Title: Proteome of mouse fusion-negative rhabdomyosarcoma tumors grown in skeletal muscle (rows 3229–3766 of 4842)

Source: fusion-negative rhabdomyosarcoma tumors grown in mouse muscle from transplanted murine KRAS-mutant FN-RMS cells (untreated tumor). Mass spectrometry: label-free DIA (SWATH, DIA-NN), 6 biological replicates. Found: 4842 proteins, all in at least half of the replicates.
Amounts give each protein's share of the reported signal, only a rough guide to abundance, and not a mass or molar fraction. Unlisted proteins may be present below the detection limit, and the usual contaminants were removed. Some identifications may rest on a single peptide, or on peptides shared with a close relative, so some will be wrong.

gene,abundance (ppm),found_in
Dap3,37,6/6
Ms4a4a,37,6/6
Lrch3,37,5/6
Zwint,37,6/6
Uevld,37,6/6
Scyl1,37,6/6
Ccdc50,37,6/6
Alg8,37,6/6
Vars2,37,6/6
Carnmt1,37,6/6
Morf4l1,37,6/6
Pon2,37,6/6
Vps11,37,6/6
Abcb8,37,5/6
Crnkl1,37,6/6
Cdk13,37,6/6
Cd151,37,6/6
Mbd3,37,6/6
Clp1,37,6/6
Trmt61a,37,6/6
Serping1,37,6/6
Nexn,37,6/6
Tmem254,37,6/6
Scaf4,37,6/6
Mfge8,37,6/6
Nipsnap3b,37,6/6
Dph2,36,6/6
Brap,36,3/6
Szrd1,36,5/6
Sltm,36,6/6
Stub1,36,6/6
Ear2,36,6/6
Prpf39,36,6/6
Abitram,36,6/6
Morf4l2,36,6/6
Tmx2,36,6/6
Cisd3,36,6/6
Irak4,36,5/6
Cog5,36,6/6
Nras,36,6/6
Abcc1,36,6/6
Cygb,36,6/6
Oxa1l,36,6/6
Pdlim2,36,6/6
Adgre1,36,6/6
Hmox1,36,6/6
Marchf5,36,6/6
Rbm26,36,6/6
Sqstm1,36,6/6
Ifitm2,36,6/6
Zranb2,36,6/6
Gatad2b,36,6/6
Adarb1,36,5/6
Wiz,36,5/6
Ints12,36,5/6
Ppp4r2,36,6/6
Tbl2,36,6/6
Fkbp15,36,6/6
Opa1,35,6/6
Usp8,35,6/6
Micu2,35,6/6
Zdhhc13,35,6/6
Ociad2,35,6/6
Prkra,35,6/6
Fcho2,35,6/6
Mrps7,35,6/6
Ncdn,35,6/6
2410002F23Rik,35,6/6
Syap1,35,6/6
Apbb2,35,6/6
Emc3,35,6/6
Tmem205,35,6/6
Use1,35,6/6
Zmym4,35,5/6
Ldah,35,6/6
Armh3,35,4/6
Cnpy3,35,6/6
Fbxo6,35,6/6
Isoc2a,35,6/6
Thoc3,35,6/6
Slc4a7,35,6/6
Pcca,35,6/6
Eya3,35,6/6
Mapkapk2,35,6/6
Spart,35,6/6
Gys1,35,6/6
Exosc4,35,6/6
Orm2,35,6/6
Prkab1,35,6/6
Mapk9,35,6/6
Hacd3,35,6/6
Thumpd3,35,6/6
Mrps15,34,6/6
Sun1,34,5/6
Polr1a,34,6/6
Dcn,34,5/6
Ndufb8,34,6/6
Nle1,34,6/6
Tmem160,34,6/6
Rcbtb2,34,6/6
Samd9l,34,5/6
Ndufa11,34,6/6
Plcg2,34,6/6
Hdhd2,34,6/6
Igsf8,34,6/6
Anapc7,34,5/6
Chmp2b,34,6/6
Mbnl1,34,6/6
Fndc3a,34,5/6
Ppfia1,34,6/6
Polr1d,34,6/6
Trip10,34,6/6
Cdc73,34,6/6
Rbm42,34,6/6
Brcc3,34,6/6
Tmem123,34,6/6
Yy1,34,5/6
Poldip2,34,6/6
Hmgn1,34,6/6
Iah1,34,6/6
Tomm22,34,6/6
Txndc9,34,6/6
Prp4k,34,6/6
Tsc22d4,34,6/6
Tom1,33,6/6
Setdb1,33,4/6
Ubxn4,33,6/6
Polr1e,33,5/6
Slirp,33,6/6
Tamm41,33,6/6
Usp4,33,6/6
Poglut3,33,6/6
Pea15,33,5/6
Anln,33,6/6
Ehbp1l1,33,6/6
Mrpl24,33,6/6
Acyp1,33,6/6
Mrps34,33,6/6
Mak16,33,5/6
Mgl2,33,4/6
Uhrf1,33,6/6
Setd3,33,6/6
Utp18,33,4/6
Tatdn1,33,6/6
Ndrg1,33,6/6
Prex1,33,3/6
Ebna1bp2,33,5/6
Ly6c2,33,5/6
Peg10,33,6/6
Mrps23,33,6/6
Arsb,33,6/6
P20040,33,6/6
Krr1,33,4/6
Trappc4,33,6/6
Cavin3,33,6/6
Aldh1b1,33,6/6
Mex3b,32,6/6
Acot8,32,3/6
Gnpda2,32,6/6
Ddx24,32,5/6
Ptpra,32,6/6
Abhd14b,32,6/6
Aldh6a1,32,6/6
Tmem167a,32,6/6
Rpp25l,32,6/6
Nt5dc3,32,6/6
Mia2,32,6/6
Mrps9,32,6/6
Lsm14a,32,6/6
Maged1,32,3/6
Ascc1,32,5/6
Apoa4,32,6/6
Pwp2,32,5/6
Gne,32,6/6
Ube2c,32,6/6
Cfd,32,6/6
Gale,32,6/6
Eefsec,32,6/6
Atl2,32,6/6
Ttc27,32,6/6
Copz2,32,6/6
Tex10,32,6/6
Pofut1,32,6/6
Otud6b,32,6/6
Ubqln4,32,6/6
Acbd3,32,6/6
Wdr26,32,6/6
Necap1,32,6/6
Appl2,32,6/6
Ciao2a,32,6/6
Nipbl,32,4/6
Ddhd2,32,3/6
Ada,32,6/6
Mcrip1,32,6/6
Hypk,32,5/6
Fam107b,32,5/6
Mettl13,32,6/6
Numb,32,4/6
Colec12,32,6/6
Baz1b,32,5/6
Nop9,32,6/6
Rbm28,32,5/6
Ptpn2,32,6/6
Imp4,31,4/6
Vps13c,31,6/6
Nudcd3,31,6/6
Mob2,31,6/6
Noc4l,31,5/6
Nsa2,31,5/6
Rrm2,31,6/6
Map1lc3b,31,6/6
Rbm15,31,5/6
Pccb,31,6/6
Afg2a,31,6/6
Ensa,31,6/6
Mrpl40,31,6/6
Derl2,31,5/6
Degs1,31,6/6
Emilin1,31,6/6
Relch,31,6/6
Nemf,31,6/6
Golt1b,31,6/6
Myo9b,31,6/6
Strip1,31,6/6
Stk38,31,6/6
Dctn6,31,6/6
Unc119b,31,6/6
Gtf2e1,31,6/6
Gtf2e2,31,5/6
Rrp1b,31,5/6
Nup50,31,6/6
Rnf40,31,5/6
Ccdc124,31,6/6
Nme4,31,6/6
Dnaja3,31,6/6
Rab32,31,6/6
Tbc1d10a,31,3/6
Armc10,31,6/6
Mrpl37,31,6/6
Tradd,31,6/6
Ppp1r11,31,6/6
Phactr4,31,6/6
Ap1g2,31,6/6
Ube2j1,31,6/6
Cdk9,31,6/6
Wdfy2,31,6/6
Mrpl21,31,6/6
Mrpl38,31,6/6
Ube2a,31,4/6
Utp4,31,5/6
Morc3,31,6/6
Vti1b,31,6/6
Rala,31,6/6
Vac14,31,6/6
Fdx1,31,6/6
Tmem126a,31,6/6
Prelp,30,4/6
Wdr74,30,4/6
Trip11,30,6/6
Rdh14,30,6/6
Tbrg4,30,6/6
Themis2,30,6/6
Sp100,30,6/6
Washc4,30,6/6
Pcm1,30,6/6
Gbe1,30,6/6
Pigk,30,6/6
Msrb3,30,6/6
Eri3,30,6/6
Parp14,30,6/6
Ier3ip1,30,5/6
Emc7,30,6/6
Tpx2,30,4/6
Rnaseh2a,30,6/6
Dhodh,30,6/6
Syk,30,6/6
Top2b,30,5/6
Hspb1,30,6/6
Erich1,30,6/6
Myo1f,30,6/6
Tmem256,30,5/6
Eif2ak4,30,3/6
Tbc1d9b,30,6/6
Dnajb4,30,6/6
Mrps35,30,6/6
Dnajc9,30,6/6
Sumo2,30,6/6
Qrich1,30,6/6
Prim1,30,6/6
Cep55,30,4/6
Commd1,30,6/6
Napg,30,6/6
Akt1s1,30,6/6
Inppl1,30,6/6
Vps4a,30,6/6
Prkar2a,30,6/6
Mrpl50,30,6/6
Thoc7,30,5/6
Gatd1,30,6/6
Pdia5,30,6/6
Lyrm4,30,6/6
Uprt,29,6/6
Iqsec1,29,4/6
Dock11,29,6/6
Mien1,29,6/6
Cwf19l1,29,6/6
Mavs,29,6/6
Mbd2,29,5/6
Ftsj1,29,6/6
Ptges2,29,6/6
P3h3,29,6/6
Naa20,29,6/6
Ythdf1,29,6/6
Elovl5,29,6/6
Iscu,29,6/6
Pold2,29,6/6
Stn1,29,6/6
Pacs1,29,6/6
Golim4,29,6/6
Nlrx1,29,6/6
Ddx41,29,6/6
Adnp,29,6/6
Ppp2r5a,29,6/6
Anapc1,29,6/6
Tubgcp2,29,6/6
Nup58,29,5/6
Brat1,29,4/6
Htra2,29,6/6
Q9D937,28,5/6
Emc4,28,6/6
Dctd,28,6/6
Rab5b,28,6/6
Vps35l,28,6/6
Hdgfl2,28,6/6
Micos13,28,6/6
Gtf2a2,28,6/6
Tbc1d8b,28,6/6
Micu1,28,5/6
Cbl,28,6/6
Yif1b,28,6/6
Jmjd6,28,6/6
Rabif,28,5/6
Dcaf13,28,5/6
Noc3l,28,5/6
Dnajb6,28,5/6
Crip1,28,6/6
Rpl7l1,28,6/6
Psmg4,28,4/6
Sgpp1,28,6/6
Plbd2,28,6/6
Prkca,28,6/6
Dock1,28,6/6
Crip2,28,5/6
Tmed3,28,6/6
Pard3,28,6/6
Kyat3,28,6/6
Crot,28,6/6
Pum1,28,6/6
Ipo11,28,6/6
Skap2,28,6/6
Pcmtd2,28,6/6
Ypel5,28,6/6
Phc2,27,5/6
Ndufa3,27,6/6
Gstz1,27,6/6
Mrps18b,27,6/6
Gtf2a1,27,6/6
Xpot,27,6/6
Snf8,27,6/6
Isca2,27,6/6
Gm12250,27,6/6
Pym1,27,6/6
Ankle2,27,6/6
Igkv1-110,27,5/6
Nup188,27,6/6
Thg1l,27,6/6
Stab1,27,6/6
Tbce,27,6/6
Mrpl53,27,6/6
Pdgfra,27,4/6
Pfn3,27,4/6
Atp11c,27,5/6
Renbp,27,6/6
Scrn2,27,6/6
Slmap,27,6/6
Chd3,27,5/6
Hgh1,27,6/6
Mrps24,27,6/6
Limd2,27,6/6
Smarce1,27,6/6
Pex14,27,6/6
Serf2,27,6/6
Asrgl1,27,4/6
Pvr,27,6/6
Irf3,27,6/6
Isy1,27,6/6
Rabgef1,27,4/6
Lman2l,27,6/6
Lancl2,27,6/6
Rbpms,27,6/6
Hspbap1,27,6/6
Faim,27,6/6
Reep4,26,6/6
Trim16,26,6/6
Q6PIU9,26,6/6
Cops7b,26,6/6
Ppp1r14b,26,6/6
Cul4a,26,6/6
Ints5,26,6/6
Epb41l1,26,6/6
Serinc3,26,6/6
Plbd1,26,6/6
Ndufaf7,26,6/6
Ube2g1,26,6/6
Pts,26,6/6
Dhx29,26,6/6
Adipoq,26,6/6
Vkorc1l1,26,6/6
Mettl3,26,4/6
Gpaa1,26,6/6
Ccdc12,26,6/6
Dnajc19,26,6/6
Lsm5,26,6/6
Pip4p2,26,6/6
Bckdha,26,6/6
Osbpl9,26,6/6
Tfip11,26,5/6
Med17,26,4/6
Znf185,26,6/6
Mdn1,26,6/6
Micall2,26,6/6
Bod1l,26,5/6
Rab31,26,6/6
H2-Aa,26,5/6
Sf3b5,26,6/6
Trappc1,26,6/6
Chlsn,26,6/6
Hirip3,26,3/6
Rab12,26,6/6
Utp11,26,3/6
Rnf20,26,6/6
Rxrb,26,5/6
Scamp4,26,6/6
Mpc1,26,3/6
Atg4b,26,6/6
Mrps17,26,6/6
Htatsf1,25,6/6
Atp6v1d,25,6/6
Synj1,25,5/6
Sgcd,25,6/6
Clcc1,25,6/6
Lemd2,25,6/6
Aldh4a1,25,6/6
Nxt1/Nxt2,25,5/6
Aph1a,25,6/6
Csf1r,25,6/6
Add3,25,6/6
Hspb8,25,6/6
Yars2,25,6/6
Hmga2,25,4/6
Odr4,25,5/6
Ccdc167,25,6/6
Scaf11,25,4/6
Tmem19,25,6/6
Ammecr1l,25,4/6
Rsrc2,25,4/6
Q8C5K5,25,4/6
Akt2,25,6/6
Pcdh7,25,6/6
Tbc1d1,25,6/6
Tbcd,25,6/6
Casp12,25,6/6
Dus3l,25,6/6
Dip2a,25,6/6
Ccnh,25,6/6
Ctr9,25,5/6
Junb,25,6/6
Dusp3,25,6/6
Itga10,25,5/6
Xxylt1,25,6/6
Vcpip1,25,6/6
Rab27a,25,5/6
Mrpl14,25,6/6
Mrpl22,25,6/6
Nradd,25,6/6
Taok3,25,6/6
Commd10,25,6/6
Synj2bp,25,6/6
Cdk19,25,6/6
Ufsp2,25,6/6
Ppp1r13l,25,6/6
Pdk1,25,6/6
Atp6ap1,25,6/6
Sirt2,25,6/6
Mb,25,6/6
Coa7,25,4/6
Rnf126,24,6/6
Ctdsp1,24,4/6
Cstf3,24,6/6
Gfer,24,5/6
Arl5a,24,6/6
Nubp1,24,4/6
Kng2,24,6/6
Cd93,24,6/6
Atp5pf,24,5/6
Dlgap4,24,6/6
Stk10,24,5/6
Smndc1,24,6/6
Tjp2,24,4/6
Pmvk,24,6/6
Abi2,24,5/6
Agpat1,24,6/6
Cyria,24,6/6
Iglv1,24,4/6
Pald1,24,6/6
Ints9,24,6/6
Tmem263,24,6/6
Eef1akmt1,24,6/6
Nosip,24,6/6
Mcpt4,24,6/6
Extl2,24,6/6
Gpc4,24,5/6
Mgat2,24,6/6
Lyz2,24,5/6
Dph6,24,6/6
Prpsap2,24,6/6
Lpxn,24,5/6
Bphl,24,6/6
Ncf1,24,6/6
Gtf3c2,24,5/6
Arhgef12,24,6/6
Ighg3,24,6/6
Tapt1,24,4/6
Vmp1,24,6/6
Gspt2,24,6/6
Atxn2,24,6/6
Ltbp4,24,6/6
Ppcs,24,6/6